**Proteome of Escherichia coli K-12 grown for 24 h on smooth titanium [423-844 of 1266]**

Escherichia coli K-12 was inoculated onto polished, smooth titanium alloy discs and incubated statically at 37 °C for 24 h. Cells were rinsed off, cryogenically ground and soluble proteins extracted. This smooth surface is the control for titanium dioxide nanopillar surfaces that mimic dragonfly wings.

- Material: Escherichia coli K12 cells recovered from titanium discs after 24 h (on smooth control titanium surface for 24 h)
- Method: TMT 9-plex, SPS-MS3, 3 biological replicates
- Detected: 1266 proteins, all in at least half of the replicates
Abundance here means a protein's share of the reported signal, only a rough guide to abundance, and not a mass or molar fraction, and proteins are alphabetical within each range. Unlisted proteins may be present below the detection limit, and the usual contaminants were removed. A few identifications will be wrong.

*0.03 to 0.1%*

| gene name | protein id |
| --- | --- |
| accA | P0ABD5 |
| add | P22333 |
| alsB | P39265 |
| ansB | P00805 |
| appA | P07102 |
| arcA | P0A9Q1 |
| argG | P0A6E4 |
| arnA | P77398 |
| aroA | P0A6D3 |
| aroB | P07639 |
| artJ | P30860 |
| artP | P0AAF6 |
| asd | P0A9Q9 |
| astA | P0AE37 |
| atpC | P0A6E6 |
| atpF | P0ABA0 |
| bamA | P0A940 |
| bepA | P66948 |
| betB | P17445 |
| can | P61517 |
| cbpA | P36659 |
| chaB | P0AE63 |
| cmk | P0A6I0 |
| coaBC | P0ABQ0 |
| cpxR | P0AE88 |
| creA | P0AE91 |
| cspE | P0A972 |
| csrA | P69913 |
| dadA | P0A6J5 |
| damX | P11557 |
| dapB | P04036 |
| darP | P0A8X0 |
| ddlA | P0A6J8 |
| deoA | P07650 |
| der | P0A6P5 |
| dhaL | P76014 |
| dksA | P0ABS1 |
| dnaN | P0A988 |
| dppF | P37313 |
| dsdA | P00926 |
| dut | P06968 |
| ebgA | P06864 |
| efp | P0A6N4 |
| elaB | P0AEH5 |
| engB | P0A6P7 |
| fabH | P0A6R0 |
| fbp | P0A993 |
| fdhE | P13024 |
| fdoG | P32176 |
| fic | P20605 |
| fliT | P0ABY2 |
| folD | P24186 |
| folE | P0A6T5 |
| frsA | P04335 |
| ftsH | P0AAI3 |
| gadB | P69910 |
| galK | P0A6T3 |
| galT | P09148 |
| gatY | P0C8J6 |
| ghrA | P75913 |
| ghrB | P37666 |
| glgC | P0A6V1 |
| glk | P0A6V8 |
| glmU | P0ACC7 |
| glnB | P0A9Z1 |
| gloB | P0AC84 |
| glpK | P0A6F3 |
| glsA1 | P77454 |
| gltB | P09831 |
| gluQ | P27305 |
| gpr | Q46851 |
| gshB | P04425 |
| gss | P0AES0 |
| gstB | P0ACA7 |
| guaC | P60560 |
| hdhA | P0AET8 |
| hemC | P06983 |
| hemE | P29680 |
| hemL | P23893 |
| hflK | P0ABC7 |
| hisC | P06986 |
| hisF | P60664 |
| hisH | P60595 |
| hldE | P76658 |
| hpf | P0AFX0 |
| hslR | P0ACG8 |
| hslV | P0A7B8 |
| hxpB | P77247 |
| ihfA | P0A6X7 |
| ilvC | P05793 |
| ilvD | P05791 |
| ilvN | P0ADF8 |
| iscU | P0ACD4 |
| ispG | P62620 |
| ldhA | P52643 |
| ligA | P15042 |
| lolA | P61316 |
| lon | P0A9M0 |
| lpp | P69776 |
| lptA | P0ADV1 |
| lpxA | P0A722 |
| lpxD | P21645 |
| lrp | P0ACJ0 |
| ltaE | P75823 |
| maoP | P0ADN2 |
| mdaB | P0AEY5 |
| menI | P77781 |
| metJ | P0A8U6 |
| mnmA | P25745 |
| mpl | P37773 |
| mug | P0A9H1 |
| murB | P08373 |
| murD | P14900 |
| murF | P11880 |
| nagB | P0A759 |
| nagE | P09323 |
| nagZ | P75949 |
| narL | P0AF28 |
| nfsA | P17117 |
| nfuA | P63020 |
| nrdB | P69924 |
| nusA | P0AFF6 |
| nusB | P0A780 |
| nusG | P0AFG0 |
| ompR | P0AA16 |
| oppF | P77737 |
| orn | P0A784 |
| osmE | P0ADB1 |
| pdxH | P0AFI7 |
| pdxI | P25906 |
| pepE | P0A7C6 |
| pfkA | P0A796 |
| phoP | P23836 |
| prc | P23865 |
| proA | P07004 |
| proQ | P45577 |
| proX | P0AFM2 |
| prpC | P31660 |
| pspE | P23857 |
| pta | P0A9M8 |
| pth | P0A7D1 |
| ptrA | P05458 |
| ptsN | P69829 |
| purC | P0A7D7 |
| purM | P08178 |
| pyrC | P05020 |
| qorB | P39315 |
| queF | Q46920 |
| rbfA | P0A7G2 |
| rdgB | P52061 |
| recA | P0A7G6 |
| rfbB | P37759 |
| rfbD | P37760 |
| ribB | P0A7J0 |
| ribD | P25539 |
| ribE | P61714 |
| rimP | P0A8A8 |
| rlmE | P0C0R7 |
| rluB | P37765 |
| rluD | P33643 |
| rnb | P30850 |
| rne | P21513 |
| rob | P0ACI0 |
| rof | P0AFW8 |
| rpe | P0AG07 |
| rplM | P0AA10 |
| rplP | P0ADY7 |
| rplS | P0A7K6 |
| rpmB | P0A7M2 |
| rpmC | P0A7M6 |
| rpmD | P0AG51 |
| rpoA | P0A7Z4 |
| rpoB | P0A8V2 |
| rpsB | P0A7V0 |
| rpsD | P0A7V8 |
| rpsF | P02358 |
| rpsI | P0A7X3 |
| rpsL | P0A7S3 |
| rpsP | P0A7T3 |
| rpsU | P68679 |
| rseB | P0AFX9 |
| rsmH | P60390 |
| rstA | P52108 |
| rutR | P0ACU2 |
| sbmC | P33012 |
| sdaA | P16095 |
| sdhB | P07014 |
| speD | P0A7F6 |
| sspA | P0ACA3 |
| sthA | P27306 |
| sufB | P77522 |
| suhB | P0ADG4 |
| tabA | P0AF96 |
| tehB | P25397 |
| tesA | P0ADA1 |
| tesB | P0AGG2 |
| thiB | P31550 |
| thrS | P0A8M3 |
| thyA | P0A884 |
| tolC | P02930 |
| treC | P28904 |
| trpA | P0A877 |
| trxB | P0A9P4 |
| ubiK | Q46868 |
| ugpQ | P10908 |
| uspA | P0AED0 |
| uspD | P0AAB8 |
| uspG | P39177 |
| uxuB | P39160 |
| wecB | P27828 |
| yafJ | Q47147 |
| yaiA | P0AAN5 |
| yaiL | P51024 |
| ybaB | P0A8B5 |
| ybaK | P0AAR3 |
| ybdR | P77316 |
| ybeL | P0AAT9 |
| ybfF | P75736 |
| ybiB | P30177 |
| ycbX | P75863 |
| yccJ | P0AB14 |
| yccX | P0AB65 |
| yceF | P0A729 |
| ychN | P0AB52 |
| yciF | P21362 |
| yciK | P31808 |
| yciO | P0AFR4 |
| ydcF | P34209 |
| ydcL | P64451 |
| yddH | P76121 |
| ydgD | P76176 |
| ydhF | P76187 |
| ydhR | P0ACX3 |
| ydhS | P77148 |
| yeaO | P76243 |
| yebE | P33218 |
| yeeN | P0A8A2 |
| yeeZ | P0AD12 |
| yeiP | P0A6N8 |
| yejA | P33913 |
| yfcE | P67095 |
| yfcZ | P0AD33 |
| yfiF | P0AGJ5 |
| yfiH | P33644 |
| ygeY | P65807 |
| yggL | P38521 |
| yggS | P67080 |
| yghU | Q46845 |
| ygjR | P42599 |
| yhhW | P46852 |
| yibL | P0ADK8 |
| yibT | Q2M7R5 |
| yidA | P0A8Y5 |
| yidR | P31455 |
| yihD | P0ADP9 |
| yihX | P0A8Y3 |
| yiiM | P32157 |
| yiiS | P32162 |
| yncE | P76116 |
| yniA | P77739 |
| yqhD | Q46856 |
| yqjD | P64581 |
| ysgA | P56262 |

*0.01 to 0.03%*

| gene | accession |
| --- | --- |
| ampC | P00811 |
| ansA | P0A962 |
| aphA | P0AE22 |
| apt | P69503 |
| arcB | P0AEC3 |
| argE | P23908 |
| argH | P11447 |
| aroE | P15770 |
| aroH | P00887 |
| asnB | P22106 |
| astB | P76216 |
| bisC | P20099 |
| carA | P0A6F1 |
| chrR | P0AGE6 |
| cmoA | P76290 |
| coaD | P0A6I6 |
| copA | Q59385 |
| cpxP | P0AE85 |
| cspB | P36995 |
| cutC | P67826 |
| cyaY | P27838 |
| cysH | P17854 |
| cysJ | P38038 |
| dapA | P0A6L2 |
| dapE | P0AED7 |
| dcd | P28248 |
| ddlB | P07862 |
| dnaG | P0ABS5 |
| dsbG | P77202 |
| elbB | P0ABU5 |
| emrA | P27303 |
| entB | P0ADI4 |
| entE | P10378 |
| eptB | P37661 |
| erpA | P0ACC3 |
| fabZ | P0A6Q6 |
| fadA | P21151 |
| fadM | P77712 |
| fepB | P0AEL6 |
| frdB | P0AC47 |
| ftnA | P0A998 |
| fucI | P69922 |
| fucO | P0A9S1 |
| gatA | P69828 |
| glf | P37747 |
| gnsA | P0AC92 |
| gph | P32662 |
| gpt | P0A9M5 |
| grcA | P68066 |
| gutQ | P17115 |
| hcxB | P30178 |
| hisA | P10371 |
| hisD | P06988 |
| hisI | P06989 |
| ibaG | P0A9W6 |
| idi | Q46822 |
| infA | P69222 |
| kdsB | P04951 |
| kdsD | P45395 |
| lipA | P60716 |
| loiP | P25894 |
| lptB | P0A9V1 |
| lpxC | P0A725 |
| melA | P06720 |
| metC | P06721 |
| metE | P25665 |
| mmuM | Q47690 |
| moaB | P0AEZ9 |
| mog | P0AF03 |
| mreB | P0A9X4 |
| mrp | P0AF08 |
| msrA | P0A744 |
| msrC | P76270 |
| mtnN | P0AF12 |
| murE | P22188 |
| nanE | P0A761 |
| nanM | P39371 |
| ndk | P0A763 |
| nnr | P31806 |
| nudE | P45799 |
| nudJ | P0AEI6 |
| nuoC | P33599 |
| nuoE | P0AFD1 |
| pheA | P0A9J8 |
| pncA | P21369 |
| potA | P69874 |
| prfA | P0A7I0 |
| proC | P0A9L8 |
| proXp-y | P64483 |
| ptsG | P69786 |
| purT | P33221 |
| purU | P37051 |
| pyrF | P08244 |
| rclA | P77212 |
| rcsB | P0DMC7 |
| rdgC | P36767 |
| recD | P04993 |
| rlmJ | P37634 |
| rluA | P0AA37 |
| rodZ | P27434 |
| rplD | P60723 |
| rplN | P0ADY3 |
| rplQ | P0AG44 |
| rplU | P0AG48 |
| rpmA | P0A7L8 |
| rpoD | P00579 |
| rpsO | P0ADZ4 |
| rraA | P0A8R0 |
| rsgA | P39286 |
| rsmJ | P68567 |
| selD | P16456 |
| sfsA | P0A823 |
| slyD | P0A9K9 |
| speC | P21169 |
| speE | P09158 |
| srkA | P0C0K3 |
| sufS | P77444 |
| tatA | P69428 |
| tgt | P0A847 |
| tmaR | P0A8M6 |
| tmk | P0A720 |
| trmA | P23003 |
| trmL | P0AGJ7 |
| tsaD | P05852 |
| tsaE | P0AF67 |
| tusE | P0AB18 |
| xseB | P0A8G9 |
| yaeP | P0A8K5 |
| yagH | P77713 |
| yajL | Q46948 |
| ybaV | P0AAR8 |
| ybdK | P77213 |
| ybgI | P0AFP6 |
| ybiT | P0A9U3 |
| ycaC | P21367 |
| ycdY | P75915 |
| yceH | P29217 |
| ycgJ | P76001 |
| ycgM | P76004 |
| yciI | P0AB55 |
| yciN | P0AB61 |
| ydbK | P52647 |
| ydcH | P0ACW6 |
| ydgA | P77804 |
| yeaE | P76234 |
| yecA | P0AD05 |
| yecM | P52007 |
| yejL | P0AD24 |
| yfcD | P65556 |
| yfgM | P76576 |
| yhbS | P63417 |
| yhbW | P0ADV5 |
| yhgF | P46837 |
| yigL | P27848 |
| yjbR | P0AF50 |
| ymdB | P0A8D6 |
| yohF | P33368 |
| yqcA | P65367 |
| yqfB | P67603 |